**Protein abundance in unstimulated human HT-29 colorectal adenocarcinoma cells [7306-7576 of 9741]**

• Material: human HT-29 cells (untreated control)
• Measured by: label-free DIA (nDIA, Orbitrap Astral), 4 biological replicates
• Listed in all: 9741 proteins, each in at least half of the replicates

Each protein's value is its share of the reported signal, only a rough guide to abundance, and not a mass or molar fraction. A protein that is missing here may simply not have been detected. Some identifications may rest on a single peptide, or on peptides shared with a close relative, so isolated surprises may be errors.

7306. ASB3, Ankyrin repeat and SOCS box protein 3 [5.6 ppm]
7307. RBSN, Rabenosyn-5 [5.6 ppm]
7308. DHDDS, Dehydrodolichyl diphosphate synthase complex subunit DHDDS [5.6 ppm]
7309. OGFOD2, 2-oxoglutarate and iron-dependent oxygenase domain-containing protein 2 [5.6 ppm]
7310. TUBGCP5, Gamma-tubulin complex component 5 [5.6 ppm]
7311. MYH1, Myosin-1 [5.6 ppm]
7312. SLC7A11, Cystine/glutamate transporter [5.6 ppm]
7313. ATF6B, Cyclic AMP-dependent transcription factor ATF-6 beta [5.6 ppm]
7314. APPBP2, Amyloid protein-binding protein 2 [5.6 ppm]
7315. FRA10AC1, Protein FRA10AC1 [5.6 ppm]
7316. NMRK1, Nicotinamide riboside kinase 1 [5.6 ppm]
7317. KCNAB2, Voltage-gated potassium channel subunit beta-2 [5.6 ppm]
7318. CTNNAL1, Alpha-catulin [5.6 ppm]
7319. DOP1A, Protein DOP1A [5.6 ppm]
7320. TTC33, Tetratricopeptide repeat protein 33 [5.6 ppm]
7321. DNAJB14, DnaJ homolog subfamily B member 14 [5.6 ppm]
7322. PLD2, Phospholipase D2 [5.6 ppm]
7323. KRT9, Keratin, type I cytoskeletal 9 [5.6 ppm]
7324. TOR2A, Torsin-2A [5.6 ppm]
7325. GATA6, Transcription factor GATA-6 [5.6 ppm]
7326. CCPG1, Cell cycle progression protein 1 [5.6 ppm]
7327. RPL26L1, Ribosomal protein uL24-like [5.6 ppm]
7328. SLC9A6, Sodium/hydrogen exchanger 6 [5.6 ppm]
7329. RAPGEF2, Rap guanine nucleotide exchange factor 2 [5.6 ppm]
7330. HJURP, Holliday junction recognition protein [5.6 ppm]
7331. HERPUD2, Homocysteine-responsive endoplasmic reticulum-resident ubiquitin-like domain member 2 protein [5.6 ppm]
7332. FERMT3, Fermitin family homolog 3 [5.5 ppm]
7333. CCDC85C, Coiled-coil domain-containing protein 85C [5.5 ppm]
7334. TENT2, Poly(A) RNA polymerase GLD2 [5.5 ppm]
7335. PANX1, Pannexin-1 [5.5 ppm]
7336. C6orf136, Uncharacterized protein C6orf136 [5.5 ppm]
7337. DMWD, Dystrophia myotonica WD repeat-containing protein [5.5 ppm]
7338. MGAT5B, Alpha-1,6-mannosylglycoprotein 6-beta-N-acetylglucosaminyltransferase B [5.5 ppm]
7339. PPP3CC, Serine/threonine-protein phosphatase 2B catalytic subunit gamma isoform [5.5 ppm]
7340. ALS2, Alsin [5.5 ppm]
7341. TRMT10A, tRNA methyltransferase 10 homolog A [5.5 ppm]
7342. DOK1, Docking protein 1 [5.5 ppm]
7343. UPRT, Uracil phosphoribosyltransferase homolog [5.5 ppm]
7344. CTDSPL, CTD small phosphatase-like protein [5.5 ppm]
7345. CEP76, Centrosomal protein of 76 kDa [5.5 ppm]
7346. ACD, Adrenocortical dysplasia protein homolog [5.5 ppm]
7347. BTBD2, BTB/POZ domain-containing protein 2 [5.5 ppm]
7348. LYRM2, LYR motif-containing protein 2 [5.5 ppm]
7349. SPECC1, Cytospin-B [5.5 ppm]
7350. SREBF2, Sterol regulatory element-binding protein 2 [5.5 ppm]
7351. CMTM3, CKLF-like MARVEL transmembrane domain-containing protein 3 [5.5 ppm]
7352. ELL3, RNA polymerase II elongation factor ELL3 [5.5 ppm]
7353. CYP27A1, Sterol 26-hydroxylase, mitochondrial [5.5 ppm]
7354. FIRRM, FIGNL1-interacting regulator of recombination and mitosis [5.5 ppm]
7355. NEU2, Sialidase-2 [5.5 ppm, seen in 3 of 4]
7356. TMCC3, Transmembrane and coiled-coil domain protein 3 [5.5 ppm]
7357. CRTC3, CREB-regulated transcription coactivator 3 [5.5 ppm]
7358. MAB21L4, Protein mab-21-like 4 [5.5 ppm]
7359. BAIAP2L2, BAR/IMD domain-containing adapter protein 2-like 2 [5.5 ppm]
7360. DIPK2A, Divergent protein kinase domain 2A [5.5 ppm]
7361. STEAP3, Metalloreductase STEAP3 [5.5 ppm]
7362. FAS, Tumor necrosis factor receptor superfamily member 6 [5.5 ppm]
7363. MBTPS1, Membrane-bound transcription factor site-1 protease [5.5 ppm]
7364. IFRD1, Interferon-related developmental regulator 1 [5.5 ppm]
7365. HYCC2, Hyccin 2 [5.5 ppm]
7366. POLR3GL, DNA-directed RNA polymerase III subunit RPC7-like [5.4 ppm]
7367. PTK6, Protein-tyrosine kinase 6 [5.4 ppm]
7368. YIPF2, Protein YIPF2 [5.4 ppm]
7369. MLXIP, MLX-interacting protein [5.4 ppm]
7370. DMTN, Dematin [5.4 ppm]
7371. BICRA, BRD4-interacting chromatin-remodeling complex-associated protein [5.4 ppm]
7372. DTNB, Dystrobrevin beta [5.4 ppm]
7373. NME4, Nucleoside diphosphate kinase, mitochondrial [5.4 ppm]
7374. PHF21A, PHD finger protein 21A [5.4 ppm]
7375. POLD4, DNA polymerase delta subunit 4 [5.4 ppm]
7376. SLC25A29, Mitochondrial basic amino acids transporter [5.4 ppm, seen in 3 of 4]
7377. ABHD15, Protein ABHD15 [5.4 ppm]
7378. CCDC106, Coiled-coil domain-containing protein 106 [5.4 ppm]
7379. TBC1D9, TBC1 domain family member 9 [5.4 ppm]
7380. BMPR2, Bone morphogenetic protein receptor type-2 [5.4 ppm]
7381. TRAF3IP1, TRAF3-interacting protein 1 [5.4 ppm]
7382. UQCC4, Ubiquinol-cytochrome c reductase complex assembly factor 4 [5.4 ppm]
7383. CDCA3, Cell division cycle-associated protein 3 [5.4 ppm]
7384. BAP1, Ubiquitin carboxyl-terminal hydrolase BAP1 [5.4 ppm]
7385. USP22, Ubiquitin carboxyl-terminal hydrolase 22 [5.4 ppm]
7386. MRM2, rRNA methyltransferase 2, mitochondrial [5.4 ppm]
7387. TTC39B, Tetratricopeptide repeat protein 39B [5.4 ppm]
7388. EPC1, Enhancer of polycomb homolog 1 [5.4 ppm]
7389. TIFA, TRAF-interacting protein with FHA domain-containing protein A [5.4 ppm]
7390. KCTD3, BTB/POZ domain-containing protein KCTD3 [5.4 ppm]
7391. ST7L, Suppressor of tumorigenicity 7 protein-like [5.4 ppm]
7392. TMEM51, Transmembrane protein 51 [5.4 ppm]
7393. TATDN3, Deoxyribonuclease TATDN3 [5.4 ppm]
7394. RNF11, RING finger protein 11 [5.4 ppm]
7395. LAMA4, Laminin subunit alpha-4 [5.4 ppm]
7396. FAM120B, Constitutive coactivator of peroxisome proliferator-activated receptor gamma [5.4 ppm]
7397. NHS, Actin remodeling regulator NHS [5.4 ppm]
7398. TFPT, TCF3 fusion partner [5.4 ppm]
7399. ZFAND5, AN1-type zinc finger protein 5 [5.4 ppm]
7400. METTL2A, tRNA N(3)-cytidine methyltransferase METTL2A [5.4 ppm]
7401. ZC3H8, Zinc finger CCCH domain-containing protein 8 [5.4 ppm]
7402. MUTYH, Adenine DNA glycosylase [5.4 ppm]
7403. P4HTM, Transmembrane prolyl 4-hydroxylase [5.4 ppm]
7404. ZDHHC17, Palmitoyltransferase ZDHHC17 [5.4 ppm]
7405. CDKN1B, Cyclin-dependent kinase inhibitor 1B [5.4 ppm]
7406. RHOF, Rho-related GTP-binding protein RhoF [5.3 ppm]
7407. TLCD4, TLC domain-containing protein 4 [5.3 ppm]
7408. SOX8, Transcription factor SOX-8 [5.3 ppm]
7409. CYP4V2, Cytochrome P450 4V2 [5.3 ppm]
7410. ZKSCAN3, Zinc finger protein with KRAB and SCAN domains 3 [5.3 ppm, seen in 3 of 4]
7411. ING1, Inhibitor of growth protein 1 [5.3 ppm]
7412. MLLT3, Protein AF-9 [5.3 ppm]
7413. PGAP1, GPI inositol-deacylase [5.3 ppm]
7414. EEF1AKMT1, EEF1A lysine methyltransferase 1 [5.3 ppm]
7415. BRIP1, Fanconi anemia group J protein [5.3 ppm]
7416. TADA3, Transcriptional adapter 3 [5.3 ppm]
7417. NCF1, Neutrophil cytosol factor 1 [5.3 ppm, seen in 3 of 4]
7418. AFAP1, Actin filament-associated protein 1 [5.3 ppm]
7419. GNA14, Guanine nucleotide-binding protein subunit alpha-14 [5.3 ppm]
7420. BUB1, Mitotic checkpoint serine/threonine-protein kinase BUB1 [5.3 ppm]
7421. YAE1, Protein YAE1 homolog [5.3 ppm]
7422. POC5, Centrosomal protein POC5 [5.3 ppm]
7423. OXLD1, Oxidoreductase-like domain-containing protein 1 [5.3 ppm]
7424. BAZ2B, Bromodomain adjacent to zinc finger domain protein 2B [5.3 ppm]
7425. BANP, Protein BANP [5.3 ppm]
7426. PTCD2, Pentatricopeptide repeat-containing protein 2, mitochondrial [5.3 ppm]
7427. PLCD1, 1-phosphatidylinositol 4,5-bisphosphate phosphodiesterase delta-1 [5.3 ppm]
7428. DCAF10, DDB1- and CUL4-associated factor 10 [5.2 ppm]
7429. PRADC1, Protease-associated domain-containing protein 1 [5.2 ppm]
7430. CCNT2, Cyclin-T2 [5.2 ppm]
7431. PDK2, [Pyruvate dehydrogenase (acetyl-transferring)] kinase isozyme 2, mitochondrial [5.2 ppm]
7432. TMEM161A, Transmembrane protein 161A [5.2 ppm]
7433. TMEM186, Transmembrane protein 186 [5.2 ppm]
7434. YBX2, Y-box-binding protein 2 [5.2 ppm]
7435. IFFO1, Non-homologous end joining factor IFFO1 [5.2 ppm]
7436. TUBGCP6, Gamma-tubulin complex component 6 [5.2 ppm]
7437. TMEM167B, Protein kish-B [5.2 ppm]
7438. CD14, Monocyte differentiation antigen CD14 [5.2 ppm]
7439. ERN2, Serine/threonine-protein kinase/endoribonuclease IRE2 [5.2 ppm]
7440. ULBP2, UL16-binding protein 2 [5.2 ppm]
7441. NEK1, Serine/threonine-protein kinase Nek1 [5.2 ppm]
7442. SNAP47, Synaptosomal-associated protein 47 [5.2 ppm]
7443. RFX7, DNA-binding protein RFX7 [5.2 ppm]
7444. PIP5K1A, Phosphatidylinositol 4-phosphate 5-kinase type-1 alpha [5.2 ppm]
7445. SYT7, Synaptotagmin-7 [5.2 ppm]
7446. DPEP1, Dipeptidase 1 [5.2 ppm]
7447. KNL1, Outer kinetochore KNL1 complex subunit KNL1 [5.2 ppm]
7448. FFAR4, Free fatty acid receptor 4 [5.2 ppm]
7449. SLC15A4, Solute carrier family 15 member 4 [5.2 ppm]
7450. SEC11C, Signal peptidase complex catalytic subunit SEC11C [5.2 ppm]
7451. SHB, SH2 domain-containing adapter protein B [5.2 ppm]
7452. IFT22, Intraflagellar transport protein 22 homolog [5.2 ppm]
7453. ALKBH7, Alpha-ketoglutarate-dependent dioxygenase alkB homolog 7, mitochondrial [5.2 ppm]
7454. INPP4A, Inositol polyphosphate-4-phosphatase type I A [5.2 ppm]
7455. FAM110C, Protein FAM110C [5.2 ppm]
7456. SIK2, Serine/threonine-protein kinase SIK2 [5.2 ppm]
7457. POTEJ, POTE ankyrin domain family member J [5.2 ppm]
7458. BOK, Bcl-2-related ovarian killer protein [5.2 ppm]
7459. RPAP2, Putative RNA polymerase II subunit B1 CTD phosphatase RPAP2 [5.2 ppm]
7460. L3MBTL2, Lethal(3)malignant brain tumor-like protein 2 [5.2 ppm]
7461. MED21, Mediator of RNA polymerase II transcription subunit 21 [5.2 ppm]
7462. CEP78, Centrosomal protein of 78 kDa [5.2 ppm]
7463. CASP1, Caspase-1 [5.2 ppm]
7464. ATP2C2, Calcium-transporting ATPase type 2C member 2 [5.2 ppm]
7465. MFAP3, Microfibril-associated glycoprotein 3 [5.2 ppm]
7466. MLF1, Myeloid leukemia factor 1 [5.2 ppm]
7467. ERICH5, Glutamate-rich protein 5 [5.2 ppm]
7468. FCHSD1, F-BAR and double SH3 domains protein 1 [5.2 ppm]
7469. PIAS4, E3 SUMO-protein ligase PIAS4 [5.2 ppm]
7470. ABL2, Tyrosine-protein kinase ABL2 [5.1 ppm]
7471. DOK4, Docking protein 4 [5.1 ppm]
7472. ANGEL1, Protein angel homolog 1 [5.1 ppm]
7473. DNAJC14, DnaJ homolog subfamily C member 14 [5.1 ppm]
7474. SYBU, Syntabulin [5.1 ppm]
7475. ICE1, Little elongation complex subunit 1 [5.1 ppm]
7476. MTUS1, Microtubule-associated tumor suppressor 1 [5.1 ppm]
7477. SIAH1, E3 ubiquitin-protein ligase SIAH1 [5.1 ppm]
7478. CPNE8, Copine-8 [5.1 ppm]
7479. TNK2, Activated CDC42 kinase 1 [5.1 ppm]
7480. MANSC1, MANSC domain-containing protein 1 [5.1 ppm]
7481. SETMAR, Histone-lysine N-methyltransferase SETMAR [5.1 ppm]
7482. SEL1L3, Protein sel-1 homolog 3 [5.1 ppm]
7483. BHLHE41, Class E basic helix-loop-helix protein 41 [5.1 ppm]
7484. TRNAU1AP, tRNA selenocysteine 1-associated protein 1 [5.1 ppm]
7485. TMEM184C, Transmembrane protein 184C [5.1 ppm]
7486. MTFR2, Mitochondrial fission regulator 2 [5.1 ppm]
7487. RGS14, Regulator of G-protein signaling 14 [5.1 ppm]
7488. CHSY1, Chondroitin sulfate synthase 1 [5.1 ppm]
7489. NFX1, Transcriptional repressor NF-X1 [5.1 ppm]
7490. KRT2, Keratin, type II cytoskeletal 2 epidermal [5.1 ppm]
7491. DAPK1, Death-associated protein kinase 1 [5.1 ppm]
7492. CUL9, Cullin-9 [5.1 ppm]
7493. B4GALT4, Beta-1,4-galactosyltransferase 4 [5.1 ppm]
7494. ANGEL2, Protein angel homolog 2 [5.1 ppm]
7495. WDR83, WD repeat domain-containing protein 83 [5.1 ppm]
7496. BNIP2, BCL2/adenovirus E1B 19 kDa protein-interacting protein 2 [5.1 ppm]
7497. PEX2, Peroxisome biogenesis factor 2 [5.1 ppm]
7498. GFOD1, Glucose-fructose oxidoreductase domain-containing protein 1 [5.1 ppm]
7499. ZNF526, Zinc finger protein 526 [5.1 ppm]
7500. SLC16A5, Monocarboxylate transporter 6 [5.1 ppm]
7501. MNX1, Motor neuron and pancreas homeobox protein 1 [5.1 ppm]
7502. PGPEP1, Pyroglutamyl-peptidase 1 [5.1 ppm]
7503. CDCA7L, Cell division cycle-associated 7-like protein [5.1 ppm]
7504. MOB3B, MOB kinase activator 3B [5.1 ppm]
7505. TRAF4, TNF receptor-associated factor 4 [5.1 ppm]
7506. SUV39H1, Histone-lysine N-methyltransferase SUV39H1 [5.1 ppm]
7507. SNX24, Sorting nexin-24 [5.1 ppm]
7508. TTL, Tubulin--tyrosine ligase [5.1 ppm]
7509. CHCHD5, Coiled-coil-helix-coiled-coil-helix domain-containing protein 5 [5.1 ppm]
7510. CDR2, Cerebellar degeneration-related protein 2 [5.1 ppm]
7511. GPN2, GPN-loop GTPase 2 [5.1 ppm]
7512. DTWD1, tRNA-uridine aminocarboxypropyltransferase 1 [5 ppm]
7513. WWOX, WW domain-containing oxidoreductase [5 ppm]
7514. USP20, Ubiquitin carboxyl-terminal hydrolase 20 [5 ppm]
7515. ATRN, Attractin [5 ppm]
7516. ZNF316, Zinc finger protein 316 [5 ppm]
7517. TMPPE, Transmembrane protein with metallophosphoesterase domain [5 ppm]
7518. APBB1IP, Amyloid beta A4 precursor protein-binding family B member 1-interacting protein [5 ppm]
7519. H2AC18, Histone H2A type 2-A [5 ppm]
7520. SAMD12, Sterile alpha motif domain-containing protein 12 [5 ppm]
7521. RGP1, RAB6A-GEF complex partner protein 2 [5 ppm]
7522. NEK6, Serine/threonine-protein kinase Nek6 [5 ppm]
7523. JADE3, Protein Jade-3 [5 ppm]
7524. MAPKAPK5, MAP kinase-activated protein kinase 5 [5 ppm]
7525. PHF20, PHD finger protein 20 [5 ppm]
7526. NBDY, Negative regulator of P-body association [5 ppm]
7527. PYROXD2, Pyridine nucleotide-disulfide oxidoreductase domain-containing protein 2 [5 ppm]
7528. COL9A3, Collagen alpha-3(IX) chain [5 ppm]
7529. FMN1, Formin-1 [5 ppm]
7530. ENTPD4, Ectonucleoside triphosphate diphosphohydrolase 4 [5 ppm]
7531. GRK5, G protein-coupled receptor kinase 5 [5 ppm]
7532. ZNF280D, Zinc finger protein 280D [5 ppm]
7533. GEN1, Flap endonuclease GEN homolog 1 [5 ppm]
7534. DCAF5, DDB1- and CUL4-associated factor 5 [5 ppm]
7535. CACNB3, Voltage-dependent L-type calcium channel subunit beta-3 [5 ppm]
7536. SPRYD3, SPRY domain-containing protein 3 [5 ppm]
7537. KCNAB1, Voltage-gated potassium channel subunit beta-1 [5 ppm]
7538. GRTP1, Growth hormone-regulated TBC protein 1 [5 ppm]
7539. MCF2L, Guanine nucleotide exchange factor DBS [5 ppm]
7540. CENATAC, Centrosomal AT-AC splicing factor [5 ppm]
7541. LAT2, Linker for activation of T-cells family member 2 [5 ppm]
7542. GTF2IRD1, General transcription factor II-I repeat domain-containing protein 1 [5 ppm]
7543. MTMR7, Phosphatidylinositol-3-phosphate phosphatase MTMR7 [5 ppm]
7544. IKZF1, DNA-binding protein Ikaros [5 ppm]
7545. EPSTI1, Epithelial-stromal interaction protein 1 [5 ppm]
7546. RARG, Retinoic acid receptor gamma [5 ppm]
7547. ATXN1L, Ataxin-1-like [5 ppm]
7548. PON3, Serum paraoxonase/lactonase 3 [5 ppm]
7549. VEZT, Vezatin [5 ppm]
7550. CDK17, Cyclin-dependent kinase 17 [5 ppm]
7551. UNC119, Protein unc-119 homolog A [5 ppm]
7552. PASK, PAS domain-containing serine/threonine-protein kinase [5 ppm]
7553. TASP1, Threonine aspartase 1 [5 ppm]
7554. CUEDC1, CUE domain-containing protein 1 [5 ppm]
7555. BARD1, BRCA1-associated RING domain protein 1 [4.9 ppm]
7556. MARVELD1, MARVEL domain-containing protein 1 [4.9 ppm]
7557. CKAP2L, Cytoskeleton-associated protein 2-like [4.9 ppm]
7558. ITGB8, Integrin beta-8 [4.9 ppm]
7559. TXNRD3, Thioredoxin reductase 3 [4.9 ppm]
7560. CD200, OX-2 membrane glycoprotein [4.9 ppm]
7561. MACIR, Macrophage immunometabolism regulator [4.9 ppm]
7562. DNAAF2, Protein kintoun [4.9 ppm]
7563. RHBDF2, Inactive rhomboid protein 2 [4.9 ppm]
7564. SIRT7, NAD-dependent protein deacetylase sirtuin-7 [4.9 ppm]
7565. ANKRD49, Ankyrin repeat domain-containing protein 49 [4.9 ppm]
7566. FAIM, Fas apoptotic inhibitory molecule 1 [4.9 ppm]
7567. ATP10B, Phospholipid-transporting ATPase VB [4.9 ppm]
7568. HSD11B2, 11-beta-hydroxysteroid dehydrogenase type 2 [4.9 ppm]
7569. EPHX2, Bifunctional epoxide hydrolase 2 [4.9 ppm]
7570. ERCC1, DNA excision repair protein ERCC-1 [4.9 ppm]
7571. CBX2, Chromobox protein homolog 2 [4.9 ppm]
7572. MYSM1, Deubiquitinase MYSM1 [4.9 ppm]
7573. DYRK1A, Dual specificity tyrosine-phosphorylation-regulated kinase 1A [4.9 ppm]
7574. CREB3L1, Cyclic AMP-responsive element-binding protein 3-like protein 1 [4.9 ppm]
7575. VIPR1, Vasoactive intestinal polypeptide receptor 1 [4.9 ppm]
7576. TTF1, Transcription termination factor 1 [4.9 ppm]